# rgn, Regeneration, isoform B, Drosophila melanogaster

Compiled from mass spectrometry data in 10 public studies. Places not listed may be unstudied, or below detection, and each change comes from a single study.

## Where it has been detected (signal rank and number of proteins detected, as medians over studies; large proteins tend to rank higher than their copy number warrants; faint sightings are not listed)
female reproductive tract — no. 630 of 1700 (1 study)
male accessory gland — no. 730 of 1500 (1 study)
prepupa — no. 1700 of 6900 (1 study)
testis — no. 2300 of 5700 (1 study)
larva — no. 2300 of 5100 (2 studies, 1200 to 3500)
whole body — no. 2700 of 4900 (2 studies, 2100 to 3400)
head — no. 3100 of 5800 (2 studies, 2400 to 3800)

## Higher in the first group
indirect flight muscles of adult Drosophila melanogaster | salm knockdown vs wild type | 5.5-fold (n=2)
whole third instar Drosophila melanogaster larvae | POLγ exonuclease-deficient mtDNA mutator vs tamas wild-type control | 1.6-fold (n=4)
wing imaginal discs of third-instar larvae of Drosophila melanogaster | RpS3 heterozygous mutant vs wild type | 1.6-fold (n=3)

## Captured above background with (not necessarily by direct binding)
anti-GFP pull-downs from ovaries of transgenic Drosophila melanogaster flies | eIF4AIII-GFP pull-down vs GFP alone | quantified only in eIF4AIII (n=3)